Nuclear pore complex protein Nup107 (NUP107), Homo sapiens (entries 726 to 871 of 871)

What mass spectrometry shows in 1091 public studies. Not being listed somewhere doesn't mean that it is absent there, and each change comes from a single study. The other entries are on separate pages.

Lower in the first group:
- human cerebral organoids derived from stem cells | day 43 vs day 0 of differentiation | 1.4-fold (n=4)
- human cerebral organoids derived from stem cells | day 70 vs day 0 of differentiation | 1.8-fold (n=4)
- human cerebral organoids derived from stem cells | day 120 vs day 0 of differentiation | 1.8-fold (n=4)
- 10-week cortical organoids differentiated from human induced pluripotent stem cells vs human induced pluripotent stem cells (UCLiOO017-A-1 line) | cortical organoids (IDMA medium) vs undifferentiated iPSCs | 2.6-fold (n=3)
- 10-week cortical organoids differentiated from human induced pluripotent stem cells vs human induced pluripotent stem cells (UCLiOO017-A-1 line) | cortical organoids (BrainPhys medium) vs undifferentiated iPSCs | 2.8-fold (n=3)
- normal human dermal fibroblasts cultured in vitro | conversion into adipocyte-like cells vs non-converted fibroblasts | 7.7-fold (n=6)
- human neocortex-derived neuroepithelial stem cell cultures | 90 days of differentiation vs undifferentiated stem cells | 1.5-fold (n=3)
- human neocortex-derived neuroepithelial stem cell cultures | 120 days of differentiation vs undifferentiated stem cells | 1.5-fold (n=2)
- human induced pluripotent stem cells undergoing hepatogenic differentiation | day 12 of hepatogenic differentiation vs day 0 undifferentiated | 2.1-fold (n=4)
- human induced pluripotent stem cells undergoing hepatogenic differentiation | day 12 of HC3X differentiation vs day 0 undifferentiated | 2.2-fold (n=4)
- human induced pluripotent stem cells undergoing hepatogenic differentiation | day 20 of HC3X differentiation vs day 0 undifferentiated | 2.5-fold (n=4)
- human embryonic stem cell-derived skeletal muscle myotubes (GENEA016 line) differentiated in culture | testosterone, follistatin and myokine cocktail combined vs untreated | 1.6-fold (n=3)
- human embryonic stem cell-derived skeletal muscle myotubes (GENEA016 line) differentiated in culture | follistatin vs untreated | 1.6-fold (n=3)
- human HT-1080 fibrosarcoma cells | miR-940 overexpression vs control pre-miR transfection | 1.6-fold (n=4)
- induced hepatocytes differentiated from human iPSCs in culture vs human induced pluripotent stem cells | induced hepatocytes vs iPSCs, both control | 1.7-fold (n=5)
- human hiPSC-derived Ngn2-induced neurons vs human hiPSCs | Ngn2-induced neurons (18 days) vs hiPSCs | 2.1-fold (n=2)
- H9 human embryonic stem cells differentiating into induced neurons by NGN2 induction | day 1 vs day 0 of neuronal differentiation | 1.7-fold (n=2)
- H9 human embryonic stem cells differentiating into induced neurons by NGN2 induction | day 2 vs day 0 of neuronal differentiation | 1.8-fold (n=2)
- H9 human embryonic stem cells differentiating into induced neurons by NGN2 induction | day 4 vs day 0 of neuronal differentiation | 1.9-fold (n=2)
- H9 human embryonic stem cells differentiating into induced neurons by NGN2 induction | day 6 vs day 0 of neuronal differentiation | 1.8-fold (n=2); this study has 3 more such comparisons
- human iPSC-derived NGN2-induced glial-free excitatory neurons (igNeurons) differentiated from iPSCs | 9 days of differentiation vs undifferentiated iPSCs | 2.2-fold (n=3)
- human iPSC-derived NGN2-induced glial-free excitatory neurons (igNeurons) differentiated from iPSCs | day 40 neurons vs undifferentiated iPSCs | 4.7-fold (n=3)
- human iPSC-derived cardiomyocytes | day 60 vs day 5 of maturation, wild type | 4.9-fold (n=3)
- human iPSC-derived cardiomyocytes | day 60 vs day 5 of maturation, cTnC D65A mutant | 3.2-fold (n=3)
- human iPSC-derived endothelial cells vs human induced pluripotent stem cells | iPSC-derived endothelial cells (day 21) vs undifferentiated iPSCs | 2-fold (n=3)
- human induced pluripotent stem cells differentiated into keratinocytes in culture | day 17 of differentiation vs day 0 | 1.5-fold (n=5)
- human KOLF2.1J iPSCs differentiated into neurons in culture | day 10 of neuronal differentiation vs undifferentiated iPSCs | 3.2-fold (n=5)
- human KOLF2.1J iPSCs differentiated into neurons in culture | day 14 of neuronal differentiation vs undifferentiated iPSCs | 2.8-fold (n=5)
- human KOLF2.1J iPSCs differentiated into neurons in culture | day 21 of neuronal differentiation vs undifferentiated iPSCs | 3.3-fold (n=5)
- human KOLF2.1J iPSCs differentiated into neurons in culture | day 28 of neuronal differentiation vs undifferentiated iPSCs | 4.6-fold (n=5)
- human Ff-I01 iPSCs differentiated into hepatocyte-like cells in 2D culture | day 4 of differentiation vs day 0 iPSCs | 1.7-fold (n=2)
- human Ff-I01 iPSCs differentiated into hepatocyte-like cells in 2D culture | day 9 of differentiation vs day 0 iPSCs | 1.5-fold (n=3)
- human Ff-I01 iPSCs differentiated into hepatocyte-like cells in 2D culture | day 11 of differentiation vs day 0 iPSCs | 1.7-fold (n=3)
- human Ff-I01 iPSCs differentiated into hepatocyte-like cells in 2D culture | day 13 of differentiation vs day 0 iPSCs | 1.9-fold (n=3); this study has 2 more such comparisons
- lysosomes isolated by Lyso-IP from human K562 CRISPRi cells (total lysosomal extract) | MYLIP knockdown vs non-targeting control | 1.4-fold (n=3)
- fresh-frozen tumour tissue from patients with liver or bile duct cancers | hepatocellular carcinoma vs intrahepatic cholangiocarcinoma on normal liver | 3.5-fold (n=6)
- human LUHMES cells differentiated towards neurons in culture | day 15 of differentiation vs day 0, wild type | 1.7-fold (n=3)
- human MDA-MB-231 breast cancer cells | palbociclib (7 days) vs DMSO, in serum-containing medium | 1.5-fold (n=2)
- human MDA-MB-231 breast cancer cells | palbociclib (7 days) vs DMSO, serum-free medium for the last 24 h | 1.4-fold (n=3)
- extracellular vesicles secreted by human MOLM-14 acute myeloid leukemia cells | 100 nM crenolanib vs DMSO control | 1.5-fold (n=3)
- primary human myotubes differentiated in culture from skeletal muscle myoblasts in serum-free medium | IGF1 supplementation vs none, day 7 of differentiation | 1.7-fold (n=4)
- primary human myotubes differentiated in culture from skeletal muscle myoblasts in serum-free medium | day 10 vs day 1 of differentiation, with IGF1 | 2-fold (n=4)
- human neuroblastoma cells | CREB knockdown vs control | 1.6-fold (n=3)
- human ReNcell neural stem cells differentiated into neurons | day 8 vs day 0 of neuronal induction, 2D culture | 1.5-fold (n=2)
- human ReNcell neural stem cells differentiated into neurons | day 18 vs day 0 of neuronal induction, 2D culture | 1.8-fold (n=2)
- human SH-SY5Y neuroblastoma cells | differentiated vs undifferentiated, wild type | 1.5-fold (n=3)

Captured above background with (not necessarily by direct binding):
- RIME pull-downs from human 42D enzalutamide-resistant prostate cancer cells | ARNTL pull-down vs IgG, enzalutamide-resistant 42D cells | 4.2-fold (n=4)
- immunoprecipitates from human chronic lymphocytic leukemia cells vs immunoprecipitates from human B-cell lysates | TCL1A antibody pull-down vs IgG isotype control | quantified only in CLL TCL1A IP (n=3)
- streptavidin pull-downs of biotinylated proteins from human cells expressing APEX constructs | APEX-KCNK3 pull-down vs YFP or empty-vector control | 2.7-fold (n=3)
- streptavidin pull-downs of biotinylated proteins from fixed human cultured cells | 45S rRNA FISH+ labeling vs control | 3-fold (n=3)
- BioID proximity-labeling pull-downs from human Flp-In T-REx 293 cells | BirA-ADAR1 p150 EAA mutant vs BirA-GFP, both interferon alpha 2a treated | quantified only in p150 EAA IFN (n=3)
- anti-GFP pull-downs from human HCT116 cells | TSR1-GFP pull-down vs untagged control | 3.4-fold (n=3)
- anti-FLAG pull-downs from human Flp-In T-REx HEK293 cells inducibly expressing V5-FLAG-tagged GCase or empty vector | wild-type GCase pull-down vs empty vector control | 3.6-fold (n=2)
- anti-FLAG pull-downs from human Flp-In T-REx HEK293 cells inducibly expressing V5-FLAG-tagged GCase or empty vector | E326K GCase pull-down vs empty vector control | 3.6-fold (n=2)
- streptavidin pull-downs from human HEK293T cells transiently expressing BirA* fusion proteins | BirA*-LSD1 pull-down vs BirA*-NLS | 2.7-fold (n=3)
- streptavidin pull-downs from human HEK293T cells transiently expressing BirA* fusion proteins | BirA*-CoREST1 pull-down vs BirA*-NLS | 2.3-fold (n=3)
- anti-FLAG pull-downs from human HEK293T cells | FLAG-Nup50 (aa 1-120) pull-down vs empty vector | quantified only in FLAG-Nup50 1-120 (n=3)
- anti-GFP pull-downs from human HEK293T cells transiently expressing GFP-fusion proteins | GFP-TRIB2 pull-down vs GFP alone | 5.5-fold (n=3)
- human 293T cells expressing APEX2 alone or APEX2-tagged ER exit site components | APEX2-SEC13 vs APEX2 alone, in parental cells | quantified only in PAR SEC13 (n=4)
- anti-GFP pull-downs from human HEK293T cells transiently expressing split-Venus fragments | FAM134C homodimer pull-down vs Venus fragments alone | quantified only in FAM134C homodimer (n=3)
- BioID streptavidin pull-downs from human HEK293T cells | TRMT112-BirA* pull-down vs BirA* alone | 4.1-fold (n=5)
- streptavidin pull-downs of biotinylated proteins from human HEK293T cells expressing miniTurbo fusions | ZNF746 miniTurbo pull-down (DMSO) vs NLS-miniTurbo control | quantified only in ZNF746 DMSO (n=3)
- Af1521 macrodomain pull-downs from human HEK293T cells expressing YFP-PARP14 vs empty control-bead pull-downs from human HEK293T cells expressing YFP-PARP14 | Af1521 beads vs empty beads, with wild-type PARP14 expressed | quantified only in WT Af1521 (n=5, technical repeats)
- streptavidin pull-downs of biotinylated proteins from live human HEK293T cells expressing APEX2 constructs | APEX2-lamin A fusion vs free APEX2 | 2-fold (n=4)
- streptavidin pull-downs of biotinylated proteins from human HMC-1.2 mast cell leukemia cells expressing IRE1α-TurboID vs streptavidin pull-downs of biotinylated proteins from human HMC-1.2 mast cell leukemia cells expressing V5-TurboID | IRE1α-TurboID vs V5-TurboID control, both with DMSO | 4.5-fold (n=3)
- streptavidin pull-downs of biotinylated proteins from human HMC-1.2 mast cell leukemia cells expressing IRE1α-TurboID vs streptavidin pull-downs of biotinylated proteins from human HMC-1.2 mast cell leukemia cells expressing V5-TurboID | IRE1α-TurboID vs V5-TurboID control, both with tunicamycin | 2.6-fold (n=3)
- RIME pull-downs from human LNCaP prostate cancer cells | ARNTL pull-down vs IgG, cells in FBS | 3.3-fold (n=4)
- RIME pull-downs from human LNCaP prostate cancer cells | ARNTL pull-down vs IgG, cells treated with enzalutamide for 48 h | 3.1-fold (n=4)
- anti-IgG, anti-CXXC1 and anti-SETD1 immunoprecipitations from human multiple myeloma cells | CXXC1 pull-down vs IgG control | 4.8-fold (n=4)
- anti-V5 pull-downs from human OVCAR5 ovarian cancer cells | V5-CT45 pull-down vs V5 alone | quantified only in OVCAR5 V5-CT45 (n=3)
- anti-HA pull-downs from human SH-SY5Y cells stably expressing HA-FLAG-tagged proteins | HA-FLAG-CCNF pull-down vs HA-FLAG-TBC1D7 pull-down | 2.6-fold (n=3)
- BioID proximity-labelled proteins from human T-REx HEK293 cells | NS5 BioID vs negative control | 2.6-fold (n=4)
- streptavidin pull-downs of biotinylated proteins from human U87-MG cells expressing doxycycline-induced MX2 constructs with TurboID | MX2-TurboID fusion vs TurboID released from MX2 (T2A control), no interferon | 3-fold (n=4)
- streptavidin pull-downs of biotinylated proteins from human U87-MG cells expressing doxycycline-induced MX2 constructs with TurboID | MX2-TurboID fusion vs TurboID released from MX2 (T2A control), both infected with HSV-1 | 3.2-fold (n=4)

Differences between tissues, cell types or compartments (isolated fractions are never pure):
- Homo sapiens | embryonal carcinoma cells vs foreskin fibroblasts | 6.7-fold higher (n=3)
- Homo sapiens A549 cells | late vs early endosomes, infected without amphotericin B | 1.6-fold higher (n=3)
- Homo sapiens CD4+ T cells | nucleus vs cytosol, resting cells | 5.3-fold higher (n=3)
- cortical brain tissue of healthy adult humans | isolated cerebral vessels vs bulk cortical tissue | 8.9-fold higher (n=4)
- Homo sapiens cultured cells | nucleus vs cytoplasm in mock-infected cells | 19-fold higher (n=4)
- Homo sapiens | embryonic stem cells vs foreskin fibroblasts | 5.3-fold higher (n=3)
- laser-capture microdissected formalin-fixed lung tissue from humans | epithelium overlying fibroblastic foci vs IPF alveoli | 17-fold lower (n=11)
- laser-capture microdissected formalin-fixed lung tissue from humans | fibroblastic foci vs IPF alveoli | 7.4-fold lower (n=12)
- Homo sapiens | fibroblasts vs iPSCs | 1.5-fold lower (n=3)
- Homo sapiens | foreskin fibroblasts vs H9 embryonic stem cells | 1.4-fold lower (n=3)
- Homo sapiens | foreskin fibroblasts vs HS980 embryonic stem cells | 1.5-fold lower (n=3)
- Homo sapiens foreskin fibroblasts | nuclear vs cytoplasmic fraction, mock-infected | 21-fold higher (n=3)
- Homo sapiens HEK293F cells | nuclear fraction vs cytoplasmic fraction | 7.9-fold higher (n=4)
- Homo sapiens | Huh-7 Lunet hepatoma cells vs HEK293 cells | 1.7-fold lower (n=4)
- Homo sapiens | HUVECs vs iPSCs | 2.6-fold lower (n=3)
- Homo sapiens iPSC-derived cortical neurons | neurites vs somata, wild-type ZNF804A | 2.1-fold lower (n=5)
- extracellular vesicles from human MDA-MB-231 breast cancer cells | MoVes vs small EVs | 1.8-fold lower (n=3)
- human neural stem cells | nucleus vs cytosol | 2.1-fold higher (n=4)
- Homo sapiens | stroma vs tumor epithelium | 1.6-fold higher (n=15)
- Homo sapiens | PC3 vs 22RV1 cells, both vehicle controls in full medium | 1.7-fold higher (n=2)
- Homo sapiens | skull vs pelvis | 1.9-fold lower (n=15)

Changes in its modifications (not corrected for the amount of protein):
- S10 phosphorylation (P57740): human skin-derived mast cells cultured from skin | SCF (8 min) vs untreated | quantified only in SCF 8 min (n=3)
- S11 phosphorylation (P57740): human cardiac myocytes (HCM) in culture | 10% serum (10 min) vs untreated | 3.2-fold higher (n=4)
- S11 phosphorylation (P57740): human DLD-1 cells | 10% serum (10 min) vs untreated | 1.8-fold higher (n=4)
- S11 phosphorylation (P57740): human MIA PaCa-2 pancreatic cancer cells | MRTX1257 (24 h) vs DMSO | 1.6-fold lower (n=4)
- S11 phosphorylation (P57740): human ML-1 cells | 10% serum (10 min) vs untreated | 1.7-fold higher (n=4)
- S11 phosphorylation (P57740): human PANC-1 pancreatic carcinoma cells | vvDD-IL2 vaccinia virus infection vs mock | 1.3-fold higher (n=4)
- S11 phosphorylation (P57740): human retinal pigment epithelial cells | USP7 inhibitor (2 h) vs untreated | 1.6-fold higher (n=3)
- S11 phosphorylation (P57740): human retinal pigment epithelial cells | USP7 inhibitor (4 h) vs untreated | 1.7-fold higher (n=2)
- S11 phosphorylation (P57740): human retinal pigment epithelial cells | okadaic acid vs untreated | 1.9-fold higher (n=3)
- S11 phosphorylation (P57740): human skin-derived mast cells cultured from skin | SCF (8 min) vs untreated | 7.8-fold higher (n=3)
- S11 phosphorylation (P57740): human skin-derived mast cells cultured from skin | SCF (30 min) vs untreated | 2.3-fold higher (n=3)
- S11 phosphorylation (P57740): human skin-derived mast cells cultured from foreskin tissue | SCF (8 min) vs untreated | 7.8-fold higher (n=3)
- S11 phosphorylation (P57740): human skin-derived mast cells cultured from foreskin tissue | SCF (30 min) vs untreated | 2.3-fold higher (n=3)
- S11 phosphorylation (P57740): human pluripotent stem cells differentiating into cerebral organoids | 4 days vs 0 min of differentiation | 1.3-fold lower (n=4)
- S11 phosphorylation (P57740): human SW-480 colorectal adenocarcinoma cells | LB-100 (4 µM, 12 h) vs untreated | 1.6-fold higher (n=4)
- S11 phosphorylation (P57740): human SW837 colorectal cancer cells | MRTX1257 (72 h) vs DMSO | 1.4-fold lower (n=4)
- S37 phosphorylation (P57740): human BT-474 cells | 10% serum (10 min) vs untreated | 1.8-fold lower (n=4)
- S37 phosphorylation (P57740): human HCT116 cells | Salmonella infection (30 min) vs uninfected | 2.3-fold higher (n=3)
- S37 phosphorylation (P57740): human HCT116 cells | Salmonella infection (2 h) vs uninfected | 1.6-fold higher (n=3)
- S37 phosphorylation (P57740): human HCT116 cells | Salmonella infection for 2 h vs 30 min | 1.7-fold lower (n=3)
- S37 phosphorylation (P57740): human RPE-1 retinal pigment epithelial cells | kinase-dead DYRK1A(K188R)-SFB vs wild-type DYRK1A-SFB overexpression | 1.4-fold lower (n=4)
- S4 phosphorylation (P57740): human ML-1 cells | 10% serum (10 min) vs untreated | 1.7-fold lower (n=4)
- S57 phosphorylation (P57740): human MIA PaCa-2 cells | 10% serum (10 min) vs untreated | 16-fold lower (n=4)
- S58 and/or T64 phosphorylation (P57740): human U251 glioblastoma cells | 10 µM ALGERNON (72 h) vs untreated | 1.7-fold higher (n=4)
- S86 phosphorylation (P57740): human BL-2 Burkitt lymphoma cells | 30 min anti-IgM stimulation vs unstimulated, both with DMSO solvent | 1.9-fold higher (n=2)
- S86 phosphorylation (P57740): human DLD-1 cells | 10% serum (10 min) vs untreated | 1.6-fold higher (n=4)
- S86 phosphorylation (P57740): human NCI-H358 lung cancer cells | MRTX1257 (24 h) vs DMSO | 1.5-fold lower (n=4)
- S86 phosphorylation (P57740): human Jurkat T cells | activation for 15 min vs unstimulated | 2.3-fold higher (n=3)
- S86 phosphorylation (P57740): human Jurkat T cells | activation for 6 h vs unstimulated | 3-fold higher (n=3)
- S86 phosphorylation (P57740): human Jurkat T cells | activation for 18 h vs unstimulated | 2-fold higher (n=3)
- S86 phosphorylation (P57740): human MIA PaCa-2 pancreatic cancer cells | MRTX1257 (24 h) vs DMSO | 1.6-fold lower (n=4)
- S86 phosphorylation (P57740): human skin-derived mast cells cultured from skin | SCF (30 min) vs untreated | 3.1-fold higher (n=3)
- S86 phosphorylation (P57740): human skin-derived mast cells cultured from skin | SCF (8 min) vs untreated | 4.6-fold higher (n=3)
- S86 phosphorylation (P57740): human skin-derived mast cells cultured from foreskin tissue | SCF (30 min) vs untreated | 3.1-fold higher (n=3)
- T46 phosphorylation (P57740): human BL-2 Burkitt lymphoma cells | 30 min anti-IgM stimulation vs unstimulated, both with DMSO solvent | 1.5-fold lower (n=2)
- T46 phosphorylation (P57740): human OVCAR5 ovarian cancer cells | cisplatin for 24 h vs untreated, V5 control cells | quantified only in V5 cisplatin 24h (n=4)
- T46 phosphorylation (P57740): human OVCAR5 ovarian cancer cells | cisplatin for 24 h vs untreated, V5-CT45 cells | quantified only in CT45 cisplatin 24h (n=4)
- T55 phosphorylation (P57740): human skin-derived mast cells cultured from skin | SCF (8 min) vs untreated | quantified only in SCF 8 min (n=3)
- T55 phosphorylation (P57740): human SW-480 colorectal adenocarcinoma cells | LB-100 (4 µM, 12 h) vs untreated | 2.4-fold higher (n=4)
- T55 phosphorylation (P57740): human U251 glioblastoma cells | 10 µM ALGERNON (72 h) vs untreated | 1.7-fold higher (n=4)
- T64 phosphorylation (P57740): human BL-2 Burkitt lymphoma cells | 30 min anti-IgM stimulation vs unstimulated, both with DMSO solvent | 1.6-fold higher (n=2)
- T64 phosphorylation (P57740): human cardiac myocytes (HCM) in culture | 10% serum (10 min) vs untreated | 7.4-fold higher (n=4)
- T64 phosphorylation (P57740): human D425 medulloblastoma cells | bFGF (50 ng/ml, 5 min) vs PBS, both with DMSO pretreatment | 1.5-fold higher (n=3)
- T64 phosphorylation (P57740): human D425 medulloblastoma cells | bFGF (50 ng/ml, 5 min) vs PBS, both with Prostetin pretreatment | 1.5-fold higher (n=3)
- T64 phosphorylation (P57740): human DLD-1 cells | 10% serum (10 min) vs untreated | 4.8-fold higher (n=4)
- T64 phosphorylation (P57740): human MCF-7 breast cancer cells | FGF4 (1 h) vs untreated | 7.8-fold higher (n=3)
- T64 phosphorylation (P57740): human ML-1 cells | 10% serum (10 min) vs untreated | 9.3-fold higher (n=4)
- T64 phosphorylation (P57740): human retinal pigment epithelial cells | okadaic acid vs untreated | 1.8-fold higher (n=3)
- T64 phosphorylation (P57740): human skin-derived mast cells cultured from skin | SCF (8 min) vs untreated | quantified only in SCF 8 min (n=3)
- T82 phosphorylation (P57740): human U251 glioblastoma cells | 10 µM ALGERNON (72 h) vs untreated | 2.1-fold higher (n=4)
- Y296 phosphotyrosine (P57740): human TMD8 lymphoma cells expressing BTK | pirtobrutinib vs DMSO in BTK L528W cells | 3.6-fold lower (n=3)